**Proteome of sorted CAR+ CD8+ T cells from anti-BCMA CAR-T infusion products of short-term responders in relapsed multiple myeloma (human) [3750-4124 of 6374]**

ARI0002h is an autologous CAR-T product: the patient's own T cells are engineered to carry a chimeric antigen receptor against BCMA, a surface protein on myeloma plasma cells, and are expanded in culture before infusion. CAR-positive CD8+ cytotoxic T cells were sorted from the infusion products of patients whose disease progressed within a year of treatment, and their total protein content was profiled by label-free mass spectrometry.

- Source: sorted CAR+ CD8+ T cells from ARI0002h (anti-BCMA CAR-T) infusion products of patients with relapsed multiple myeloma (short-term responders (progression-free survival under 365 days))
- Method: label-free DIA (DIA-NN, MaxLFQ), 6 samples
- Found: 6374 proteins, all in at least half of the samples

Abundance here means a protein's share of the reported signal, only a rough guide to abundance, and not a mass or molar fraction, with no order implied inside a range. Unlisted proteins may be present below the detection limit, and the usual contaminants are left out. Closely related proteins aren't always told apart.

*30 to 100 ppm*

| Gene | Description |
| --- | --- |
| AAR2 | Protein AAR2 homolog |
| ACTR1B | Beta-centractin |
| AIFM2 | Ferroptosis suppressor protein 1 |
| ANAPC4 | Anaphase-promoting complex subunit 4 |
| AP3M1 | AP-3 complex subunit mu-1 |
| ARFRP1 | ADP-ribosylation factor-related protein 1 |
| ARMC10 | Armadillo repeat-containing protein 10 |
| BAG3 | BAG family molecular chaperone regulator 3 |
| C2CD5 | C2 domain-containing protein 5 |
| CC2D1B | Coiled-coil and C2 domain-containing protein 1B |
| CCDC71L | Coiled-coil domain-containing protein 71L |
| CCNDBP1 | Cyclin-D1-binding protein 1 |
| CENPH | Centromere protein H |
| CFAP298 | Cilia- and flagella-associated protein 298 |
| CHD7 | Chromodomain-helicase-DNA-binding protein 7 |
| CMPK2 | UMP-CMP kinase 2, mitochondrial |
| COMMD2 | COMM domain-containing protein 2 |
| COMMD4 | COMM domain-containing protein 4 |
| COX7B | Cytochrome c oxidase subunit 7B, mitochondrial |
| CRACR2A | EF-hand calcium-binding domain-containing protein 4B |
| DCAF7 | DDB1- and CUL4-associated factor 7 |
| DDX10 | Probable ATP-dependent RNA helicase DDX10 |
| DNAJC1 | DnaJ homolog subfamily C member 1 |
| DUS3L | tRNA-dihydrouridine(47) synthase [NAD(P)(+)]-like |
| EHMT1 | Histone-lysine N-methyltransferase EHMT1 |
| EIF4ENIF1 | Eukaryotic translation initiation factor 4E transporter |
| EMC9 | ER membrane protein complex subunit 9 |
| ERCC3 | General transcription and DNA repair factor IIH helicase/translocase subunit XPB |
| ESCO2 | N-acetyltransferase ESCO2 |
| EXOC1 | Exocyst complex component 1 |
| EXOC5 | Exocyst complex component 5 |
| FAM50A | Protein FAM50A |
| FHIP2A | FHF complex subunit HOOK interacting protein 2A |
| GALNT7 | N-acetylgalactosaminyltransferase 7 |
| GNB1L | Guanine nucleotide-binding protein subunit beta-like protein 1 |
| GNG10 | Guanine nucleotide-binding protein G(I)/G(S)/G(O) subunit gamma-10 |
| GRAMD1A | Protein Aster-A |
| HAX1 | HCLS1-associated protein X-1 |
| HPGD | 15-hydroxyprostaglandin dehydrogenase [NAD(+)] |
| HSDL1 | Inactive hydroxysteroid dehydrogenase-like protein 1 |
| INTS15 | Integrator complex subunit 15 |
| ISYNA1 | Inositol-3-phosphate synthase 1 |
| ITGAX | Integrin alpha-X |
| LGALS9 | Galectin-9 |
| LUZP1 | Leucine zipper protein 1 |
| MACROD1 | ADP-ribose glycohydrolase MACROD1 |
| MAPK13 | Mitogen-activated protein kinase 13 |
| MDC1 | Mediator of DNA damage checkpoint protein 1 |
| MED18 | Mediator of RNA polymerase II transcription subunit 18 |
| METTL1 | tRNA (guanine-N(7)-)-methyltransferase |
| MRM3 | rRNA methyltransferase 3, mitochondrial |
| MRPL55 | Large ribosomal subunit protein mL55 |
| MTIF2 | Translation initiation factor IF-2, mitochondrial |
| NAAA | N-acylethanolamine-hydrolyzing acid amidase |
| NDUFA3 | NADH dehydrogenase [ubiquinone] 1 alpha subcomplex subunit 3 |
| NEPRO | Nucleolus and neural progenitor protein |
| NOL8 | Nucleolar protein 8 |
| NQO1 | NAD(P)H dehydrogenase [quinone] 1 |
| NSMCE1 | Non-structural maintenance of chromosomes element 1 homolog |
| OAS1 | 2'-5'-oligoadenylate synthase 1 |
| OPA3 | Optic atrophy 3 protein |
| ORAI1 | Calcium release-activated calcium channel protein 1 |
| PCID2 | PCI domain-containing protein 2 |
| PCM1 | Pericentriolar material 1 protein |
| PDLIM2 | PDZ and LIM domain protein 2 |
| PHAX | Phosphorylated adapter RNA export protein |
| PHF10 | PHD finger protein 10 |
| PHF2 | Lysine-specific demethylase PHF2 |
| PIK3AP1 | Phosphoinositide 3-kinase adapter protein 1 |
| PIK3C3 | Phosphatidylinositol 3-kinase catalytic subunit type 3 |
| PLGRKT | Plasminogen receptor (KT) |
| POLR2H | DNA-directed RNA polymerases I, II, and III subunit RPABC3 |
| PPP1R21 | Protein phosphatase 1 regulatory subunit 21 |
| PPP4R2 | Serine/threonine-protein phosphatase 4 regulatory subunit 2 |
| PSMF1 | Proteasome inhibitor PI31 subunit |
| PTGR3 | Prostaglandin reductase 3 |
| RAB24 | Ras-related protein Rab-24 |
| RASGRP2 | RAS guanyl-releasing protein 2 |
| RBM33 | RNA-binding protein 33 |
| RBM7 | RNA-binding protein 7 |
| RBPJ | Recombining binding protein suppressor of hairless |
| RNF149 | E3 ubiquitin-protein ligase RNF149 |
| RPP38 | Ribonuclease P protein subunit p38 |
| RSBN1 | Lysine-specific demethylase 9 |
| SAMD9L | Sterile alpha motif domain-containing protein 9-like |
| SARM1 | NAD(+) hydrolase SARM1 |
| SCYL2 | SCY1-like protein 2 |
| SGPP1 | Sphingosine-1-phosphate phosphatase 1 |
| SLAIN2 | SLAIN motif-containing protein 2 |
| SLC38A10 | Solute carrier family 38 member 10 |
| SLC6A6 | Sodium- and chloride-dependent taurine transporter |
| SNX20 | Sorting nexin-20 |
| SOS1 | Son of sevenless homolog 1 |
| SRP19 | Signal recognition particle 19 kDa protein |
| STRN3 | Striatin-3 |
| STX17 | Syntaxin-17 |
| SURF1 | Surfeit locus protein 1 |
| SYT11 | Synaptotagmin-11 |
| TACC3 | Transforming acidic coiled-coil-containing protein 3 |
| TAF6L | TAF6-like RNA polymerase II p300/CBP-associated factor-associated factor 65 kDa subunit 6L |
| TELO2 | Telomere length regulation protein TEL2 homolog |
| TKFC | Triokinase/FMN cyclase |
| TMEM19 | Transmembrane protein 19 |
| TOLLIP | Toll-interacting protein |
| TONSL | Tonsoku-like protein |
| TRAFD1 | TRAF-type zinc finger domain-containing protein 1 |
| TRAPPC13 | Trafficking protein particle complex subunit 13 |
| TTF1 | Transcription termination factor 1 |
| UQCR10 | Cytochrome b-c1 complex subunit 9 |
| USP24 | Ubiquitin carboxyl-terminal hydrolase 24 |
| VCAM1 | Vascular cell adhesion protein 1 |
| WDR37 | WD repeat-containing protein 37 |

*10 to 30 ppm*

| Gene | Protein |
| --- | --- |
| AARSD1 | Alanyl-tRNA editing protein Aarsd1 |
| ACAD8 | Isobutyryl-CoA dehydrogenase, mitochondrial |
| ACD | Adrenocortical dysplasia protein homolog |
| ACP5 | Tartrate-resistant acid phosphatase type 5 |
| ACYP1 | Acylphosphatase-1 |
| ADARB1 | Double-stranded RNA-specific editase 1 |
| AGPAT3 | 1-acyl-sn-glycerol-3-phosphate acyltransferase gamma |
| ALG2 | Alpha-1,3/1,6-mannosyltransferase ALG2 |
| ALKBH4 | Alpha-ketoglutarate-dependent dioxygenase alkB homolog 4 |
| ANXA3 | Annexin A3 |
| AOAH | Acyloxyacyl hydrolase |
| ARHGEF7 | Rho guanine nucleotide exchange factor 7 |
| ARPC1A | Actin-related protein 2/3 complex subunit 1A |
| ARSB | Arylsulfatase B |
| ATG4B | Cysteine protease ATG4B |
| ATM | Serine-protein kinase ATM |
| ATP2C1 | Calcium-transporting ATPase type 2C member 1 |
| ATP6V0A2 | V-type proton ATPase 116 kDa subunit a 2 |
| ATPAF2 | ATP synthase mitochondrial F1 complex assembly factor 2 |
| BOD1L1 | Biorientation of chromosomes in cell division protein 1-like 1 |
| BPTF | Nucleosome-remodeling factor subunit BPTF |
| CBR4 | 3-oxoacyl-[acyl-carrier-protein] reductase |
| CCNB2 | G2/mitotic-specific cyclin-B2 |
| CD320 | CD320 antigen |
| CD86 | T-lymphocyte activation antigen CD86 |
| CDC20 | Cell division cycle protein 20 homolog |
| CENPF | Centromere protein F |
| CENPL | Centromere protein L |
| CEP43 | Centrosomal protein 43 |
| CERS5 | Ceramide synthase 5 |
| CHD1 | Chromodomain-helicase-DNA-binding protein 1 |
| CHEK2 | Serine/threonine-protein kinase Chk2 |
| CHMP7 | Charged multivesicular body protein 7 |
| CHSY1 | Chondroitin sulfate synthase 1 |
| CIR1 | Corepressor interacting with RBPJ 1 |
| CMSS1 | Protein CMSS1 |
| CNEP1R1 | Nuclear envelope phosphatase-regulatory subunit 1 |
| COG3 | Conserved oligomeric Golgi complex subunit 3 |
| COG5 | Conserved oligomeric Golgi complex subunit 5 |
| CORO2A | Coronin-2A |
| CRBN | Protein cereblon |
| CSNK1D | Casein kinase I isoform delta |
| CSNK1G1 | Casein kinase I isoform gamma-1 |
| CTLA4 | Cytotoxic T-lymphocyte protein 4 |
| CUL5 | Cullin-5 |
| CYTIP | Cytohesin-interacting protein |
| DAPP1 | Dual adapter for phosphotyrosine and 3-phosphotyrosine and 3-phosphoinositide |
| DCAKD | Dephospho-CoA kinase domain-containing protein |
| DCP1A | mRNA-decapping enzyme 1A |
| DDA1 | DET1- and DDB1-associated protein 1 |
| DDX3Y | ATP-dependent RNA helicase DDX3Y |
| DGCR8 | Microprocessor complex subunit DGCR8 |
| DHX35 | Probable ATP-dependent RNA helicase DHX35 |
| DNAJB14 | DnaJ homolog subfamily B member 14 |
| DPY19L1 | Protein C-mannosyl-transferase DPY19L1 |
| EFR3A | Protein EFR3 homolog A |
| ELL | RNA polymerase II elongation factor ELL |
| EMSY | BRCA2-interacting transcriptional repressor EMSY |
| ENPP4 | Bis(5'-adenosyl)-triphosphatase ENPP4 |
| EP300 | Histone acetyltransferase p300 |
| ERICH1 | Glutamate-rich protein 1 |
| ERLIN1 | Erlin-1 |
| ETV6 | Transcription factor ETV6 |
| EXOC2 | Exocyst complex component 2 |
| EXOC7 | Exocyst complex component 7 |
| EXOC8 | Exocyst complex component 8 |
| F11R | Junctional adhesion molecule A |
| FBXW11 | F-box/WD repeat-containing protein 11 |
| FCF1 | rRNA-processing protein FCF1 homolog |
| FLI1 | Friend leukemia integration 1 transcription factor |
| FNTB | Protein farnesyltransferase subunit beta |
| FUCA1 | Tissue alpha-L-fucosidase |
| FYTTD1 | UAP56-interacting factor |
| GGA1 | ADP-ribosylation factor-binding protein GGA1 |
| GHDC | GH3 domain-containing protein |
| GIMAP8 | GTPase IMAP family member 8 |
| GINS2 | DNA replication complex GINS protein PSF2 |
| GLE1 | mRNA export factor GLE1 |
| GLIPR1 | Glioma pathogenesis-related protein 1 |
| GNG8 | Guanine nucleotide-binding protein G(I)/G(S)/G(O) subunit gamma-8 |
| GOLGB1 | Golgin subfamily B member 1 |
| GPHN | Gephyrin |
| GPN2 | GPN-loop GTPase 2 |
| GPSM3 | G-protein-signaling modulator 3 |
| GPX7 | Glutathione peroxidase 7 |
| GTF2H3 | General transcription factor IIH subunit 3 |
| GTPBP10 | GTP-binding protein 10 |
| HCFC2 | Host cell factor 2 |
| HEATR3 | HEAT repeat-containing protein 3 |
| HMGCR | 3-hydroxy-3-methylglutaryl-coenzyme A reductase |
| HPCAL1 | Hippocalcin-like protein 1 |
| HTT | Huntingtin |
| HYPK | Huntingtin-interacting protein K |
| IBA57 | Iron-sulfur cluster assembly factor IBA57, mitochondrial |
| IFIH1 | Interferon-induced helicase C domain-containing protein 1 |
| INTS10 | Integrator complex subunit 10 |
| INTS8 | Integrator complex subunit 8 |
| IQSEC1 | IQ motif and SEC7 domain-containing protein 1 |
| IRAK4 | Interleukin-1 receptor-associated kinase 4 |
| IRF2 | Interferon regulatory factor 2 |
| IRF2BP1 | Interferon regulatory factor 2-binding protein 1 |
| IRF2BP2 | Interferon regulatory factor 2-binding protein 2 |
| ITPR2 | Inositol 1,4,5-trisphosphate-gated calcium channel ITPR2 |
| KLC2 | Kinesin light chain 2 |
| KLHDC4 | Kelch domain-containing protein 4 |
| KMT2A | Histone-lysine N-methyltransferase 2A |
| KRAS | GTPase KRas |
| LCMT1 | Leucine carboxyl methyltransferase 1 |
| LGALS8 | Galectin-8 |
| LPCAT4 | Lysophospholipid acyltransferase LPCAT4 |
| LRCH1 | Leucine-rich repeat and calponin homology domain-containing protein 1 |
| LRRC8A | Volume-regulated anion channel subunit LRRC8A |
| LRWD1 | Leucine-rich repeat and WD repeat-containing protein 1 |
| LSM14B | Protein LSM14 homolog B |
| LTV1 | Protein LTV1 homolog |
| MAEA | E3 ubiquitin-protein transferase MAEA |
| MAN2B2 | Epididymis-specific alpha-mannosidase |
| MAP4K2 | Mitogen-activated protein kinase kinase kinase kinase 2 |
| MDP1 | Magnesium-dependent phosphatase 1 |
| MED1 | Mediator of RNA polymerase II transcription subunit 1 |
| METTL13 | eEF1A lysine and N-terminal methyltransferase |
| METTL15 | 12S rRNA N(4)-cytidine methyltransferase METTL15 |
| METTL26 | Methyltransferase-like 26 |
| MICOS10 | MICOS complex subunit MIC10 |
| MIS12 | Protein MIS12 homolog |
| MLH1 | DNA mismatch repair protein Mlh1 |
| MMP25 | Matrix metalloproteinase-25 |
| MPC1 | Mitochondrial pyruvate carrier 1 |
| MRPL50 | Large ribosomal subunit protein mL50 |
| MRPS25 | Small ribosomal subunit protein mS25 |
| MRPS35 | Small ribosomal subunit protein mS35 |
| MTA3 | Metastasis-associated protein MTA3 |
| MTMR1 | Phosphatidylinositol-3-phosphate phosphatase MTMR1 |
| MX2 | Interferon-induced GTP-binding protein Mx2 |
| NAA40 | N-alpha-acetyltransferase 40 |
| NARS2 | Asparaginyl-tRNA synthetase |
| NCAPH2 | Condensin-2 complex subunit H2 |
| NCK2 | Cytoplasmic protein NCK2 |
| NDE1 | Nuclear distribution protein nudE homolog 1 |
| NDUFAF5 | Arginine-hydroxylase NDUFAF5, mitochondrial |
| NDUFAF7 | Protein arginine methyltransferase NDUFAF7, mitochondrial |
| NEU1 | Sialidase-1 |
| NMD3 | 60S ribosomal export protein NMD3 |
| NR2C2AP | Nuclear receptor 2C2-associated protein |
| NSL1 | Kinetochore-associated protein NSL1 homolog |
| NTMT1 | N-terminal Xaa-Pro-Lys N-methyltransferase 1 |
| NUDT3 | Diphosphoinositol polyphosphate phosphohydrolase 1 |
| NUDT8 | Mitochondrial coenzyme A diphosphatase NUDT8 |
| NUFIP2 | FMR1-interacting protein NUFIP2 |
| ORC1 | Origin recognition complex subunit 1 |
| ORMDL2 | ORM1-like protein 2 |
| OVCA2 | Esterase OVCA2 |
| PALM2AKAP2 | PALM2-AKAP2 fusion protein |
| PANK2 | Pantothenate kinase 2, mitochondrial |
| PARL | Presenilin-associated rhomboid-like protein, mitochondrial |
| PDCD2L | Programmed cell death protein 2-like |
| PDE3B | cGMP-inhibited 3',5'-cyclic phosphodiesterase 3B |
| PDE6D | Retinal rod rhodopsin-sensitive cGMP 3',5'-cyclic phosphodiesterase subunit delta |
| PDLIM7 | PDZ and LIM domain protein 7 |
| PDP1 | [Pyruvate dehydrogenase [acetyl-transferring]]-phosphatase 1, mitochondrial |
| PDXDC1 | Pyridoxal-dependent decarboxylase domain-containing protein 1 |
| PFKFB3 | 6-phosphofructo-2-kinase/fructose-2,6-bisphosphatase 3 |
| PFKM | ATP-dependent 6-phosphofructokinase, muscle type |
| PHF14 | PHD finger protein 14 |
| PHF3 | PHD finger protein 3 |
| PHKG2 | Phosphorylase b kinase gamma catalytic chain, liver/testis isoform |
| PHPT1 | 14 kDa phosphohistidine phosphatase |
| PIP5K1A | Phosphatidylinositol 4-phosphate 5-kinase type-1 alpha |
| PIR | Pirin |
| PKMYT1 | Membrane-associated tyrosine- and threonine-specific cdc2-inhibitory kinase |
| PLCG2 | 1-phosphatidylinositol 4,5-bisphosphate phosphodiesterase gamma-2 |
| PLS3 | Plastin-3 |
| POGLUT1 | Protein O-glucosyltransferase 1 |
| POLB | DNA polymerase beta |
| POLE | DNA polymerase epsilon catalytic subunit A |
| POLG | DNA polymerase subunit gamma-1 |
| POLR2M | DNA-directed RNA polymerase II subunit GRINL1A |
| PPIL4 | Peptidyl-prolyl cis-trans isomerase-like 4 |
| PPP2CB | Serine/threonine-protein phosphatase 2A catalytic subunit beta isoform |
| PPP2R5A | Serine/threonine-protein phosphatase 2A 56 kDa regulatory subunit alpha isoform |
| PRC1 | Protein regulator of cytokinesis 1 |
| PTTG1IP | Pituitary tumor-transforming gene 1 protein-interacting protein |
| PURB | Transcriptional regulator protein Pur-beta |
| PXMP2 | Peroxisomal membrane protein 2 |
| QRICH1 | Transcriptional regulator QRICH1 |
| QTRT2 | Queuine tRNA-ribosyltransferase accessory subunit 2 |
| RAB3GAP1 | Rab3 GTPase-activating protein catalytic subunit |
| RABGAP1 | Rab GTPase-activating protein 1 |
| RABGEF1 | Rab5 GDP/GTP exchange factor |
| RBCK1 | RanBP-type and C3HC4-type zinc finger-containing protein 1 |
| RBM19 | Probable RNA-binding protein 19 |
| RBMXL1 | RNA binding motif protein, X-linked-like-1 |
| RCOR3 | REST corepressor 3 |
| RETREG2 | Reticulophagy regulator 2 |
| RHBDD1 | Rhomboid-related protein 4 |
| RIPK1 | Receptor-interacting serine/threonine-protein kinase 1 |
| RNF121 | E3 ubiquitin ligase RNF121 |
| RNF126 | E3 ubiquitin-protein ligase RNF126 |
| RNF2 | E3 ubiquitin-protein ligase RING2 |
| RNGTT | mRNA-capping enzyme |
| ROCK2 | Rho-associated protein kinase 2 |
| RPA3 | Replication protein A 14 kDa subunit |
| RPL22L1 | Ribosomal protein eL22-like |
| RWDD4 | RWD domain-containing protein 4 |
| SAMD1 | Sterile alpha motif domain-containing protein 1 |
| SENP1 | Sentrin-specific protease 1 |
| SIGIRR | Single Ig IL-1-related receptor |
| SIRT7 | NAD-dependent protein deacetylase sirtuin-7 |
| SLC20A1 | Sodium-dependent phosphate transporter 1 |
| SLC67A1 | Solute carrier family 67 member A1 |
| SMPD1 | Sphingomyelin phosphodiesterase |
| SMYD5 | Protein-lysine N-trimethyltransferase SMYD5 |
| SNTB2 | Beta-2-syntrophin |
| SPAG5 | Sperm-associated antigen 5 |
| SPATS2L | SPATS2-like protein |
| ST3GAL1 | CMP-N-acetylneuraminate-beta-galactosamide-alpha-2,3-sialyltransferase 1 |
| STAM | Signal transducing adapter molecule 1 |
| STARD7 | StAR-related lipid transfer protein 7, mitochondrial |
| STIM2 | Stromal interaction molecule 2 |
| STX16 | Syntaxin-16 |
| SUPT4H1 | Transcription elongation factor SPT4 |
| SURF6 | Surfeit locus protein 6 |
| SWAP70 | Switch-associated protein 70 |
| TAF4 | Transcription initiation factor TFIID subunit 4 |
| TBC1D10A | TBC1 domain family member 10A |
| TBC1D5 | TBC1 domain family member 5 |
| TDP2 | Tyrosyl-DNA phosphodiesterase 2 |
| THAP11 | THAP domain-containing protein 11 |
| THEMIS2 | Protein THEMIS2 |
| TMA16 | Translation machinery-associated protein 16 |
| TMED8 | Protein TMED8 |
| TMEM126B | Complex I assembly factor TMEM126B, mitochondrial |
| TPMT | Thiopurine S-methyltransferase |
| TRIM33 | E3 ubiquitin-protein ligase TRIM33 |
| TRIP4 | Activating signal cointegrator 1 |
| TSPAN14 | Tetraspanin-14 |
| TTC13 | Tetratricopeptide repeat protein 13 |
| TUBA1B | Tubulin alpha-1B chain |
| TUBA8 | Tubulin alpha-8 chain |
| TUBB4A | Tubulin beta-4A chain |
| TXNRD2 | Thioredoxin reductase 2, mitochondrial |
| TYK2 | Non-receptor tyrosine-protein kinase TYK2 |
| UBE2G2 | Ubiquitin-conjugating enzyme E2 G2 |
| UBE2Q1 | Ubiquitin-conjugating enzyme E2 Q1 |
| UBE2T | Ubiquitin-conjugating enzyme E2 T |
| UBR2 | E3 ubiquitin-protein ligase UBR2 |
| UCKL1 | Uridine-cytidine kinase-like 1 |
| UNG | Uracil-DNA glycosylase |
| UTRN | Utrophin |
| VPS39 | Vam6/Vps39-like protein |
| WDR48 | WD repeat-containing protein 48 |
| WIZ | Protein Wiz |
| XPA | DNA repair protein complementing XP-A cells |
| XPO6 | Exportin-6 |
| ZBTB7A | Zinc finger and BTB domain-containing protein 7A |
| ZC3H13 | Zinc finger CCCH domain-containing protein 13 |
| ZC3H7B | Zinc finger CCCH domain-containing protein 7B |
| ZC3HC1 | Zinc finger C3HC-type protein 1 |
| ZMIZ2 | Zinc finger MIZ domain-containing protein 2 |
| ZNF148 | Zinc finger protein 148 |
| ZNF428 | Zinc finger protein 428 |
| ZNF592 | Zinc finger protein 592 |
| ZNF593 | Zinc finger protein 593 |